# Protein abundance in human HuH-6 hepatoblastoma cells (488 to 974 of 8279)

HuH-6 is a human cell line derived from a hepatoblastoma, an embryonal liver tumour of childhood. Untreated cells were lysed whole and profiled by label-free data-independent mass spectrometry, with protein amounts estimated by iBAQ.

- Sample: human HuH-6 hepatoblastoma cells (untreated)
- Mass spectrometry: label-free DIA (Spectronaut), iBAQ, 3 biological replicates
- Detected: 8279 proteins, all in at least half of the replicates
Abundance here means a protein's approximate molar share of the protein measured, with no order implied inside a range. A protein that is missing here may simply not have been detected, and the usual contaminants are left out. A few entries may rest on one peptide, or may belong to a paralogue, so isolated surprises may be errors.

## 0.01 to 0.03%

| Gene name | Protein name |
| --- | --- |
| AARS1 | Alanine--tRNA ligase, cytoplasmic |
| ABCE1 | ATP-binding cassette sub-family E member 1 |
| ABHD12 | Lysophosphatidylserine lipase ABHD12 |
| ABRACL | Costars family protein ABRACL |
| ACAA1 | 3-ketoacyl-CoA thiolase, peroxisomal |
| ACAA2 | 3-ketoacyl-CoA thiolase, mitochondrial |
| ACADM | Medium-chain specific acyl-CoA dehydrogenase, mitochondrial |
| ACAT1 | Acetyl-CoA acetyltransferase, mitochondrial |
| ACAT2 | Acetyl-CoA acetyltransferase, cytosolic |
| ACOT13 | Acyl-coenzyme A thioesterase 13 |
| ACOT7 | Cytosolic acyl coenzyme A thioester hydrolase |
| ACP1 | Low molecular weight phosphotyrosine protein phosphatase |
| ADH5 | Alcohol dehydrogenase class-3 |
| ADRM1 | Proteasomal ubiquitin receptor ADRM1 |
| AHNAK | Neuroblast differentiation-associated protein AHNAK |
| AHSA1 | Activator of 90 kDa heat shock protein ATPase homolog 1 |
| AIMP1 | Aminoacyl tRNA synthase complex-interacting multifunctional protein 1 |
| AIMP2 | Aminoacyl tRNA synthase complex-interacting multifunctional protein 2 |
| AK1 | Adenylate kinase isoenzyme 1 |
| AK3 | GTP:AMP phosphotransferase AK3, mitochondrial |
| AKR1B1 | Aldo-keto reductase family 1 member B1 |
| ALDH18A1 | Delta-1-pyrroline-5-carboxylate synthase |
| ALDH1B1 | Aldehyde dehydrogenase X, mitochondrial |
| ALDH7A1 | Alpha-aminoadipic semialdehyde dehydrogenase |
| ALDOC | Fructose-bisphosphate aldolase C |
| ANXA7 | Annexin A7 |
| APEX1 | DNA repair nuclease/redox regulator APEX1 |
| API5 | Apoptosis inhibitor 5 |
| APMAP | Adipocyte plasma membrane-associated protein |
| APOE | Apolipoprotein E |
| ARPC1B | Actin-related protein 2/3 complex subunit 1B |
| ARPC2 | Actin-related protein 2/3 complex subunit 2 |
| ARPC5 | Actin-related protein 2/3 complex subunit 5 |
| ARPP19 | cAMP-regulated phosphoprotein 19 |
| ASNS | Asparagine synthetase [glutamine-hydrolyzing] |
| ATP1B1 | Sodium/potassium-transporting ATPase subunit beta-1 |
| ATP1B3 | Sodium/potassium-transporting ATPase subunit beta-3 |
| ATP2A2 | Sarcoplasmic/endoplasmic reticulum calcium ATPase 2 |
| ATP5MK | ATP synthase F(0) complex subunit k, mitochondrial |
| ATP5PB | ATP synthase peripheral stalk subunit b, mitochondrial |
| ATP5PD | ATP synthase peripheral stalk subunit d, mitochondrial |
| ATP6V1A | V-type proton ATPase catalytic subunit A |
| BAG2 | BAG family molecular chaperone regulator 2 |
| BANF1 | Barrier-to-autointegration factor |
| BCAP31 | B-cell receptor-associated protein 31 |
| BLVRA | Biliverdin reductase A |
| BLVRB | Flavin reductase (NADPH) |
| BOP1 | Ribosome biogenesis protein BOP1 |
| BTF3 | Transcription factor BTF3 |
| BTF3L4 | Transcription factor BTF3 homolog 4 |
| BUB3 | Mitotic checkpoint protein BUB3 |
| BZW1 | eIF5-mimic protein 2 |
| BZW2 | eIF5-mimic protein 1 |
| CA4 | Carbonic anhydrase 4 |
| CAD | Multifunctional protein CAD |
| CAND1 | Cullin-associated NEDD8-dissociated protein 1 |
| CAPN1 | Calpain-1 catalytic subunit |
| CAPNS1 | Calpain small subunit 1 |
| CAPRIN1 | Caprin-1 |
| CAPZA2 | F-actin-capping protein subunit alpha-2 |
| CAST | Calpastatin |
| CBS | Cystathionine beta-synthase |
| CBX5 | Chromobox protein homolog 5 |
| CCDC124 | Coiled-coil domain-containing protein 124 |
| CDC42 | Cell division control protein 42 homolog |
| CDK1 | Cyclin-dependent kinase 1 |
| CDK6 | Cyclin-dependent kinase 6 |
| CHLSN | Protein cholesin |
| CHMP4B | Charged multivesicular body protein 4b |
| CHORDC1 | Cysteine and histidine-rich domain-containing protein 1 |
| CHP1 | Calcineurin B homologous protein 1 |
| CKS1B | Cyclin-dependent kinases regulatory subunit 1 |
| CLIC4 | Chloride intracellular channel protein 4 |
| CMBL | Carboxymethylenebutenolidase homolog |
| CNBP | CCHC-type zinc finger nucleic acid binding protein |
| CNEP1R1 | Nuclear envelope phosphatase-regulatory subunit 1 |
| CNPY2 | Protein canopy homolog 2 |
| COMMD5 | COMM domain-containing protein 5 |
| COPA | Coatomer subunit alpha |
| COPB1 | Coatomer subunit beta |
| COPB2 | Coatomer subunit beta' |
| COPE | Coatomer subunit epsilon |
| COPG1 | Coatomer subunit gamma-1 |
| CORO1B | Coronin-1B |
| CORO1C | Coronin-1C |
| COTL1 | Coactosin-like protein |
| COX20 | Cytochrome c oxidase assembly protein COX20, mitochondrial |
| COX7A2 | Cytochrome c oxidase subunit 7A2, mitochondrial |
| CPSF6 | Cleavage and polyadenylation specificity factor subunit 6 |
| CPVL | Probable serine carboxypeptidase CPVL |
| CREB1 | Cyclic AMP-responsive element-binding protein 1 |
| CRKL | Crk-like protein |
| CRYZ | Quinone oxidoreductase |
| CSNK2A1 | Casein kinase II subunit alpha |
| CSNK2B | Casein kinase II subunit beta |
| CST3 | Cystatin-C |
| CTNNA1 | Catenin alpha-1 |
| CTNNB1 | Catenin beta-1 |
| CTPS1 | CTP synthase 1 |
| CTSB | Cathepsin B |
| CYB5A | Cytochrome b5 |
| CYB5R3 | NADH-cytochrome b5 reductase 3 |
| DAD1 | Dolichyl-diphosphooligosaccharide--protein glycosyltransferase subunit DAD1 |
| DAG1 | Dystroglycan 1 |
| DCUN1D5 | DCN1-like protein 5 |
| DDB1 | DNA damage-binding protein 1 |
| DDB2 | DNA damage-binding protein 2 |
| DDX1 | ATP-dependent RNA helicase DDX1 |
| DDX47 | Probable ATP-dependent RNA helicase DDX47 |
| DHCR7 | 7-dehydrocholesterol reductase |
| DHX15 | ATP-dependent RNA helicase DHX15 |
| DLAT | Dihydrolipoyllysine-residue acetyltransferase component of pyruvate dehydrogenase complex, mitochondrial |
| DLD | Dihydrolipoyl dehydrogenase, mitochondrial |
| DLST | Dihydrolipoyllysine-residue succinyltransferase component of 2-oxoglutarate dehydrogenase complex, mitochondrial |
| DNAJA1 | DnaJ homolog subfamily A member 1 |
| DNAJB11 | DnaJ homolog subfamily B member 11 |
| DNAJC8 | DnaJ homolog subfamily C member 8 |
| DNM1L | Dynamin-1-like protein |
| DPM3 | Dolichol-phosphate mannosyltransferase subunit 3 |
| DSP | Desmoplakin |
| DTYMK | Thymidylate kinase |
| EBP | 3-beta-hydroxysteroid-Delta(8),Delta(7)-isomerase |
| ECHS1 | Enoyl-CoA hydratase, mitochondrial |
| EEF1A2 | Elongation factor 1-alpha 2 |
| EEF1E1 | Eukaryotic translation elongation factor 1 epsilon-1 |
| EIF1 | Eukaryotic translation initiation factor 1 |
| EIF1AX | Eukaryotic translation initiation factor 1A, X-chromosomal |
| EIF2A | Eukaryotic translation initiation factor 2A |
| EIF2S2 | Eukaryotic translation initiation factor 2 subunit 2 |
| EIF3C | Eukaryotic translation initiation factor 3 subunit C |
| EIF3D | Eukaryotic translation initiation factor 3 subunit D |
| EIF3E | Eukaryotic translation initiation factor 3 subunit E |
| EIF3H | Eukaryotic translation initiation factor 3 subunit H |
| EIF3I | Eukaryotic translation initiation factor 3 subunit I |
| EIF3K | Eukaryotic translation initiation factor 3 subunit K |
| EIF3L | Eukaryotic translation initiation factor 3 subunit L |
| EIF3M | Eukaryotic translation initiation factor 3 subunit M |
| EIF4A2 | Eukaryotic initiation factor 4A-II |
| EIF4A3 | Eukaryotic initiation factor 4A-III |
| EIF4E | Eukaryotic translation initiation factor 4E |
| EIF4G1 | Eukaryotic translation initiation factor 4 gamma 1 |
| EIF4G2 | Eukaryotic translation initiation factor 4 gamma 2 |
| EIF5 | Eukaryotic translation initiation factor 5 |
| ELOC | Elongin-C |
| EMG1 | Ribosomal RNA small subunit methyltransferase NEP1 |
| EML4 | Echinoderm microtubule-associated protein-like 4 |
| EPCAM | Epithelial cell adhesion molecule |
| EPHX1 | Epoxide hydrolase 1 |
| EPRS1 | Bifunctional glutamate/proline--tRNA ligase |
| EPS8L2 | Epidermal growth factor receptor kinase substrate 8-like protein 2 |
| ERH | Enhancer of rudimentary homolog |
| ERP44 | Endoplasmic reticulum resident protein 44 |
| ESD | S-formylglutathione hydrolase |
| ETF1 | Eukaryotic peptide chain release factor subunit 1 |
| EWSR1 | RNA-binding protein EWS |
| FABP5 | Fatty acid-binding protein 5 |
| FAF1 | FAS-associated factor 1 |
| FAM110D | Protein FAM110D |
| FAM50A | Protein FAM50A |
| FARSA | Phenylalanine--tRNA ligase alpha subunit |
| FARSB | Phenylalanine--tRNA ligase beta subunit |
| FBL | rRNA 2'-O-methyltransferase fibrillarin |
| FDPS | Farnesyl pyrophosphate synthase |
| FDXR | NADPH:adrenodoxin oxidoreductase, mitochondrial |
| FEN1 | Flap endonuclease 1 |
| FH | Fumarate hydratase, mitochondrial |
| FKBP2 | Peptidyl-prolyl cis-trans isomerase FKBP2 |
| FKBP3 | Peptidyl-prolyl cis-trans isomerase FKBP3 |
| FN1 | Fibronectin |
| FUBP1 | Far upstream element-binding protein 1 |
| G3BP2 | Ras GTPase-activating protein-binding protein 2 |
| G6PD | Glucose-6-phosphate 1-dehydrogenase |
| GAMT | Guanidinoacetate N-methyltransferase |
| GARS1 | Glycine--tRNA ligase |
| GART | Trifunctional purine biosynthetic protein adenosine-3 |
| GCLM | Glutamate--cysteine ligase regulatory subunit |
| GEMIN2 | Gem-associated protein 2 |
| GFPT1 | Glutamine--fructose-6-phosphate aminotransferase [isomerizing] 1 |
| GLDC | Glycine dehydrogenase (decarboxylating), mitochondrial |
| GLOD4 | Glyoxalase domain-containing protein 4 |
| GMPS | GMP synthase [glutamine-hydrolyzing] |
| GNB2 | Guanine nucleotide-binding protein G(I)/G(S)/G(T) subunit beta-2 |
| GNG12 | Guanine nucleotide-binding protein G(I)/G(S)/G(O) subunit gamma-12 |
| GNPDA1 | Glucosamine-6-phosphate deaminase 1 |
| GNPDA2 | Glucosamine-6-phosphate deaminase 2 |
| GNS | N-acetylglucosamine-6-sulfatase |
| GORASP2 | Golgi reassembly-stacking protein 2 |
| GPI | Glucose-6-phosphate isomerase |
| GSN | Gelsolin |
| GSPT1 | Eukaryotic peptide chain release factor GTP-binding subunit ERF3A |
| GSS | Glutathione synthetase |
| GTPBP4 | GTP-binding protein 4 |
| HACD3 | Very-long-chain (3R)-3-hydroxyacyl-CoA dehydratase 3 |
| HADH | Hydroxyacyl-coenzyme A dehydrogenase, mitochondrial |
| HADHA | Trifunctional enzyme subunit alpha, mitochondrial |
| HAUS4 | HAUS augmin-like complex subunit 4 |
| HDGF | Hepatoma-derived growth factor |
| HDLBP | Vigilin |
| HIGD1A | HIG1 domain family member 1A, mitochondrial |
| HM13 | Signal peptide peptidase |
| HMGA1 | High mobility group protein HMG-I/HMG-Y |
| HMGCS1 | Hydroxymethylglutaryl-CoA synthase, cytoplasmic |
| HMOX1 | Heme oxygenase 1 |
| HNRNPA0 | Heterogeneous nuclear ribonucleoprotein A0 |
| HNRNPH3 | Heterogeneous nuclear ribonucleoprotein H3 |
| HNRNPR | Heterogeneous nuclear ribonucleoprotein R |
| HPRT1 | Hypoxanthine-guanine phosphoribosyltransferase |
| HSD17B4 | Peroxisomal multifunctional enzyme type 2 |
| HSPH1 | Heat shock protein 105 kDa |
| HYOU1 | Hypoxia up-regulated protein 1 |
| IARS1 | Isoleucine--tRNA ligase, cytoplasmic |
| IDI1 | Isopentenyl-diphosphate Delta-isomerase 1 |
| IGF2BP3 | Insulin-like growth factor 2 mRNA-binding protein 3 |
| IMMT | MICOS complex subunit MIC60 |
| IPO5 | Importin-5 |
| IQGAP1 | Ras GTPase-activating-like protein IQGAP1 |
| ISG15 | Ubiquitin-like protein ISG15 |
| ITPA | Inosine triphosphate pyrophosphatase |
| KARS1 | Lysine--tRNA ligase |
| KHSRP | Far upstream element-binding protein 2 |
| KRAS | GTPase KRas |
| LAMP1 | Lysosome-associated membrane glycoprotein 1 |
| LAP3 | Cytosol aminopeptidase |
| LLPH | Protein LLP homolog |
| LMNB1 | Lamin-B1 |
| LMNB2 | Lamin-B2 |
| LRPAP1 | Alpha-2-macroglobulin receptor-associated protein |
| LSM3 | U6 snRNA-associated Sm-like protein LSm3 |
| LSM4 | U6 snRNA-associated Sm-like protein LSm4 |
| LSM6 | U6 snRNA-associated Sm-like protein LSm6 |
| LYPLA2 | Acyl-protein thioesterase 2 |
| MAGED2 | Melanoma-associated antigen D2 |
| MAGI3 | Membrane-associated guanylate kinase, WW and PDZ domain-containing protein 3 |
| MAGOHB | Protein mago nashi homolog 2 |
| MANF | Mesencephalic astrocyte-derived neurotrophic factor |
| MAP4 | Microtubule-associated protein 4 |
| MAP4K4 | Mitogen-activated protein kinase kinase kinase kinase 4 |
| MAPK1 | Mitogen-activated protein kinase 1 |
| MARS1 | Methionine--tRNA ligase, cytoplasmic |
| MAT2A | S-adenosylmethionine synthase isoform type-2 |
| MCM2 | DNA replication licensing factor MCM2 |
| MCM3 | DNA replication licensing factor MCM3 |
| MCM4 | DNA replication licensing factor MCM4 |
| MCM5 | DNA replication licensing factor MCM5 |
| MCM6 | DNA replication licensing factor MCM6 |
| MCM7 | DNA replication licensing factor MCM7 |
| ME1 | NADP-dependent malic enzyme |
| MGME1 | Mitochondrial genome maintenance exonuclease 1 |
| MGMT | Methylated-DNA--protein-cysteine methyltransferase |
| MISP | Mitotic interactor and substrate of PLK1 |
| MLEC | Malectin |
| MPST | 3-mercaptopyruvate sulfurtransferase |
| MRPS23 | Small ribosomal subunit protein mS23 |
| MRPS34 | Small ribosomal subunit protein mS34 |
| MRPS7 | Small ribosomal subunit protein uS7m |
| MRTO4 | mRNA turnover protein 4 homolog |
| MTHFD1 | C-1-tetrahydrofolate synthase, cytoplasmic |
| MYDGF | Myeloid-derived growth factor |
| MYH10 | Myosin-10 |
| MYL6 | Myosin light polypeptide 6 |
| MYL6B | Myosin light chain 6B |
| NAA50 | N-alpha-acetyltransferase 50 |
| NANS | N-acetylneuraminate-9-phosphate synthase |
| NAPA | Alpha-soluble NSF attachment protein |
| NARS1 | Asparagine--tRNA ligase, cytoplasmic |
| NASP | Nuclear autoantigenic sperm protein |
| NDUFA4 | Cytochrome c oxidase subunit NDUFA4 |
| NDUFB10 | NADH dehydrogenase [ubiquinone] 1 beta subcomplex subunit 10 |
| NEDD8 | Ubiquitin-like protein NEDD8 |
| NIPSNAP1 | Protein NipSnap homolog 1 |
| NIT2 | Omega-amidase NIT2 |
| NMT1 | Glycylpeptide N-tetradecanoyltransferase 1 |
| NOP10 | H/ACA ribonucleoprotein complex subunit 3 |
| NOP2 | 28S rRNA (cytosine(4447)-C(5))-methyltransferase |
| NOP56 | Nucleolar protein 56 |
| NOP58 | Nucleolar protein 58 |
| NPC2 | NPC intracellular cholesterol transporter 2 |
| NPEPPS | Puromycin-sensitive aminopeptidase |
| NSUN2 | RNA cytosine C(5)-methyltransferase NSUN2 |
| NUDT21 | Cleavage and polyadenylation specificity factor subunit 5 |
| NUDT4 | Diphosphoinositol polyphosphate phosphohydrolase 2 |
| NUDT5 | ADP-sugar pyrophosphatase |
| NUTF2 | Nuclear transport factor 2 |
| OTUB1 | Ubiquitin thioesterase OTUB1 |
| PABPC4 | Polyadenylate-binding protein 4 |
| PABPN1 | Polyadenylate-binding protein 2 |
| PACSIN2 | Protein kinase C and casein kinase substrate in neurons protein 2 |
| PAFAH1B2 | Platelet-activating factor acetylhydrolase IB subunit alpha2 |
| PAK2 | Serine/threonine-protein kinase PAK 2 |
| PARP1 | Poly [ADP-ribose] polymerase 1 |
| PCK2 | Phosphoenolpyruvate carboxykinase [GTP], mitochondrial |
| PCMT1 | Protein-L-isoaspartate(D-aspartate) O-methyltransferase |
| PCNP | PEST proteolytic signal-containing nuclear protein |
| PDCD5 | Programmed cell death protein 5 |
| PDCD6 | Programmed cell death protein 6 |
| PDCD6IP | Programmed cell death 6-interacting protein |
| PDHA1 | Pyruvate dehydrogenase E1 component subunit alpha, somatic form, mitochondrial |
| PDHB | Pyruvate dehydrogenase E1 component subunit beta, mitochondrial |
| PDXK | Pyridoxal kinase |
| PEA15 | Astrocytic phosphoprotein PEA-15 |
| PEPD | Xaa-Pro dipeptidase |
| PFDN2 | Prefoldin subunit 2 |
| PFDN6 | Prefoldin subunit 6 |
| PFKL | ATP-dependent 6-phosphofructokinase, liver type |
| PFN2 | Profilin-2 |
| PGAM5 | Serine/threonine-protein phosphatase PGAM5, mitochondrial |
| PGM1 | Phosphoglucomutase-1 |
| PGRMC2 | Membrane-associated progesterone receptor component 2 |
| PHPT1 | 14 kDa phosphohistidine phosphatase |
| PKP2 | Plakophilin-2 |
| PLEC | Plectin |
| PLIN3 | Perilipin-3 |
| PNPT1 | Polyribonucleotide nucleotidyltransferase 1, mitochondrial |
| POR | NADPH--cytochrome P450 reductase |
| PPIF | Peptidyl-prolyl cis-trans isomerase F, mitochondrial |
| PPIH | Peptidyl-prolyl cis-trans isomerase H |
| PPIL1 | Peptidyl-prolyl cis-trans isomerase-like 1 |
| PPM1G | Protein phosphatase 1G |
| PPP1CA | Serine/threonine-protein phosphatase PP1-alpha catalytic subunit |
| PPP1CC | Serine/threonine-protein phosphatase PP1-gamma catalytic subunit |
| PPP2CB | Serine/threonine-protein phosphatase 2A catalytic subunit beta isoform |
| PPP2R1A | Serine/threonine-protein phosphatase 2A 65 kDa regulatory subunit A alpha isoform |
| PPT1 | Palmitoyl-protein thioesterase 1 |
| PRKAR1A | cAMP-dependent protein kinase type I-alpha regulatory subunit |
| PRKDC | DNA-dependent protein kinase catalytic subunit |
| PRMT1 | Protein arginine N-methyltransferase 1 |
| PRPF19 | Pre-mRNA-processing factor 19 |
| PRXL2A | Peroxiredoxin-like 2A |
| PSMA3 | Proteasome subunit alpha type-3 |
| PSMB3 | Proteasome subunit beta type-3 |
| PSMB4 | Proteasome subunit beta type-4 |
| PSMB5 | Proteasome subunit beta type-5 |
| PSMB7 | Proteasome subunit beta type-7 |
| PSMC4 | 26S proteasome regulatory subunit 6B |
| PSMD1 | 26S proteasome non-ATPase regulatory subunit 1 |
| PSMD12 | 26S proteasome non-ATPase regulatory subunit 12 |
| PSMD13 | 26S proteasome non-ATPase regulatory subunit 13 |
| PSMD14 | 26S proteasome non-ATPase regulatory subunit 14 |
| PSMD2 | 26S proteasome non-ATPase regulatory subunit 2 |
| PSMD3 | 26S proteasome non-ATPase regulatory subunit 3 |
| PSMD4 | 26S proteasome non-ATPase regulatory subunit 4 |
| PSMD6 | 26S proteasome non-ATPase regulatory subunit 6 |
| PSMD7 | 26S proteasome non-ATPase regulatory subunit 7 |
| PSMD8 | 26S proteasome non-ATPase regulatory subunit 8 |
| PSMF1 | Proteasome inhibitor PI31 subunit |
| PSPC1 | Paraspeckle component 1 |
| PSPH | Phosphoserine phosphatase |
| PTMS | Parathymosin |
| PUF60 | Poly(U)-binding-splicing factor PUF60 |
| PYGB | Glycogen phosphorylase, brain form |
| PYM1 | Partner of Y14 and mago |
| QARS1 | Glutamine--tRNA ligase |
| QDPR | Dihydropteridine reductase |
| QPRT | Nicotinate-nucleotide pyrophosphorylase [carboxylating] |
| RAB14 | Ras-related protein Rab-14 |
| RAB18 | Ras-related protein Rab-18 |
| RAB1A | Ras-related protein Rab-1A |
| RAB2A | Ras-related protein Rab-2A |
| RAB5A | Ras-related protein Rab-5A |
| RAB5C | Ras-related protein Rab-5C |
| RAB6A | Ras-related protein Rab-6A |
| RALB | Ras-related protein Ral-B |
| RALY | RNA-binding protein Raly |
| RANGAP1 | Ran GTPase-activating protein 1 |
| RBM14 | RNA-binding protein 14 |
| RBM3 | RNA-binding protein 3 |
| RBM39 | RNA-binding protein 39 |
| RCC2 | Protein RCC2 |
| RCN1 | Reticulocalbin-1 |
| RER1 | Protein RER1 |
| REXO2 | Oligoribonuclease, mitochondrial |
| RHEB | GTP-binding protein Rheb |
| RNH1 | Ribonuclease inhibitor |
| RNPS1 | RNA-binding protein with serine-rich domain 1 |
| RP2 | Protein XRP2 |
| RPL37A | Large ribosomal subunit protein eL43 |
| RPRD1B | Regulation of nuclear pre-mRNA domain-containing protein 1B |
| RRBP1 | Ribosome-binding protein 1 |
| RSL1D1 | Ribosomal L1 domain-containing protein 1 |
| RSU1 | Ras suppressor protein 1 |
| RTN4 | Reticulon-4 |
| RTRAF | RNA transcription, translation and transport factor protein |
| RUVBL1 | RuvB-like 1 |
| RUVBL2 | RuvB-like 2 |
| S100A16 | Protein S100-A16 |
| S100P | Protein S100-P |
| SAMHD1 | Deoxynucleoside triphosphate triphosphohydrolase SAMHD1 |
| SARS1 | Serine--tRNA ligase, cytoplasmic |
| SDHB | Succinate dehydrogenase [ubiquinone] iron-sulfur subunit, mitochondrial |
| SEC11A | Signal peptidase complex catalytic subunit SEC11A |
| SEC22B | Vesicle-trafficking protein SEC22b |
| SEC31A | Protein transport protein Sec31A |
| SEC61B | Protein transport protein Sec61 subunit beta |
| SEPTIN11 | Septin-11 |
| SEPTIN2 | Septin-2 |
| SEPTIN7 | Septin-7 |
| SEPTIN9 | Septin-9 |
| SERPINB1 | Leukocyte elastase inhibitor |
| SERPINB5 | Serpin B5 |
| SF3A1 | Splicing factor 3A subunit 1 |
| SF3A3 | Splicing factor 3A subunit 3 |
| SF3B1 | Splicing factor 3B subunit 1 |
| SF3B2 | Splicing factor 3B subunit 2 |
| SF3B3 | Splicing factor 3B subunit 3 |
| SF3B6 | Splicing factor 3B subunit 6 |
| SFN | 14-3-3 protein sigma |
| SFXN1 | Sideroflexin-1 |
| SH3BGRL3 | SH3 domain-binding glutamic acid-rich-like protein 3 |
| SH3GL1 | Endophilin-A2 |
| SKP1 | S-phase kinase-associated protein 1 |
| SLC25A11 | Mitochondrial 2-oxoglutarate/malate carrier protein |
| SLC25A13 | Electrogenic aspartate/glutamate antiporter SLC25A13, mitochondrial |
| SLC25A24 | Mitochondrial adenyl nucleotide antiporter SLC25A24 |
| SLC25A4 | ADP/ATP translocase 1 |
| SLC25A6 | ADP/ATP translocase 3 |
| SLC3A2 | Amino acid transporter heavy chain SLC3A2 |
| SMIM20 | Small integral membrane protein 20 |
| SNRPA | U1 small nuclear ribonucleoprotein A |
| SNRPA1 | U2 small nuclear ribonucleoprotein A' |
| SNU13 | NHP2-like protein 1 |
| SNX12 | Sorting nexin-12 |
| SNX2 | Sorting nexin-2 |
| SNX3 | Sorting nexin-3 |
| SNX5 | Sorting nexin-5 |
| SPCS1 | Signal peptidase complex subunit 1 |
| SQSTM1 | Sequestosome-1 |
| SRPRB | Signal recognition particle receptor subunit beta |
| SRSF10 | Serine/arginine-rich splicing factor 10 |
| SRSF11 | Serine/arginine-rich splicing factor 11 |
| SRSF9 | Serine/arginine-rich splicing factor 9 |
| SSR1 | Translocon-associated protein subunit alpha |
| SSR3 | Translocon-associated protein subunit gamma |
| SSRP1 | FACT complex subunit SSRP1 |
| STAT1 | Signal transducer and activator of transcription 1-alpha/beta |
| STAU1 | Double-stranded RNA-binding protein Staufen homolog 1 |
| STOML2 | Stomatin-like protein 2, mitochondrial |
| STRAP | Serine-threonine kinase receptor-associated protein |
| SUGT1 | Protein SGT1 homolog |
| SURF4 | Surfeit locus protein 4 |
| TARDBP | TAR DNA-binding protein 43 |
| TARS1 | Threonine--tRNA ligase 1, cytoplasmic |
| TAX1BP3 | Tax1-binding protein 3 |
| TCEA1 | Transcription elongation factor A protein 1 |
| TES | Testin |
| TFAM | Transcription factor A, mitochondrial |
| TFG | Protein TFG |
| TIMM13 | Mitochondrial import inner membrane translocase subunit Tim13 |
| TLN1 | Talin-1 |
| TMCO1 | Calcium load-activated calcium channel |
| TMED10 | Transmembrane emp24 domain-containing protein 10 |
| TMED9 | Transmembrane emp24 domain-containing protein 9 |
| TMSB10 | Thymosin beta-10 |
| TMSB4X | Thymosin beta-4 |
| TMX1 | Thioredoxin-related transmembrane protein 1 |
| TOP1 | DNA topoisomerase 1 |
| TP53I3 | Quinone oxidoreductase PIG3 |
| TPM1 | Tropomyosin alpha-1 chain |
| TRAP1 | Heat shock protein 75 kDa, mitochondrial |
| TRMT112 | Multifunctional methyltransferase subunit TRM112-like protein |
| TUBB3 | Tubulin beta-3 chain |
| TWF2 | Twinfilin-2 |
| TXNDC12 | Thioredoxin domain-containing protein 12 |
| TXNL1 | Thioredoxin-like protein 1 |
| TXNRD1 | Thioredoxin reductase 1, cytoplasmic |
| TYMS | Thymidylate synthase |
| U2AF1 | Splicing factor U2AF 35 kDa subunit |
| U2SURP | U2 snRNP-associated SURP motif-containing protein |
| UBE2I | SUMO-conjugating enzyme UBC9 |
| UBE2K | Ubiquitin-conjugating enzyme E2 K |
| UBE2M | NEDD8-conjugating enzyme Ubc12 |
| UFC1 | Ubiquitin-fold modifier-conjugating enzyme 1 |
| UFM1 | Ubiquitin-fold modifier 1 |
| UPF1 | Regulator of nonsense transcripts 1 |
| UQCRC1 | Cytochrome b-c1 complex subunit 1, mitochondrial |
| UQCRC2 | Cytochrome b-c1 complex subunit 2, mitochondrial |
| USP14 | Ubiquitin carboxyl-terminal hydrolase 14 |
| USP5 | Ubiquitin carboxyl-terminal hydrolase 5 |
| VAPB | Vesicle-associated membrane protein-associated protein B/C |
| VIL1 | Villin-1 |
| VTA1 | Vacuolar protein sorting-associated protein VTA1 homolog |
| WDR77 | Methylosome protein WDR77 |
| XRN2 | 5'-3' exoribonuclease 2 |
| YARS1 | Tyrosine--tRNA ligase, cytoplasmic |
| YBX3 | Y-box-binding protein 3 |
| YKT6 | Synaptobrevin homolog YKT6 |
| YWHAQ | 14-3-3 protein theta |
| ZYX | Zyxin |